**ARL8A ADP ribosylation factor like GTPase 8A, Sus scrofa [A0A287A2L0]**

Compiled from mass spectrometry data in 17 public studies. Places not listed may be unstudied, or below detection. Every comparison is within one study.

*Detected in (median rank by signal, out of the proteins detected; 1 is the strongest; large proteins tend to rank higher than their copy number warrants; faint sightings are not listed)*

• lung [#360 of 4600 (1 study)]
• caudate nucleus [#610 of 5100 (1 study)]
• anterior pituitary cells [#1200 of 6400 (1 study)]
• kidney [#850 of 3300 (1 study)]
• proximal colon [#920 of 3500 (1 study)]
• cecum [#940 of 3500 (1 study)]
• liver [#1200 of 5600 (1 study)]
• longissimus dorsi muscle [#1200 of 5100 (1 study)]
• pituitary gland [#1500 of 6400 (1 study)]
• pancreatic ductal organoids [#1800 of 8300 (1 study)]
• cerebral cortex [#1400 of 4600 (1 study)]
• artery [#980 of 2100 (1 study)]
• heart left ventricle [#1400 of 3500 (1 study)]
• heart [#1200 of 2400 (1 study)]
• pancreas [#1900 of 6000 (1 study)]
• jejunum [#1500 of 3500 (1 study)]
• ileum [#1900 of 3300 (1 study)]
• granulosa cells [#1900 of 3100 (1 study)]
• distal colon [#2000 of 3200 (1 study)]
• endometrium [#2600 of 5100 (1 study)]
• duodenum [#2200 of 3500 (1 study)]

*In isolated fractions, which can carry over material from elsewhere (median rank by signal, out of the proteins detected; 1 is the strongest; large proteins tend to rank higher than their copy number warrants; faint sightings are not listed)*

• gastric parietal cells, tubulovesicles [#610 of 2400 (1 study)]
• artery, decellularized extracellular matrix [#690 of 2400 (1 study)]

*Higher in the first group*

• backfat of Ningxiang barrow pigs; 240 days vs 60 days of age: 1.5-fold (n=3)
• backfat of Ningxiang barrow pigs; 360 days vs 60 days of age: 1.5-fold (n=3)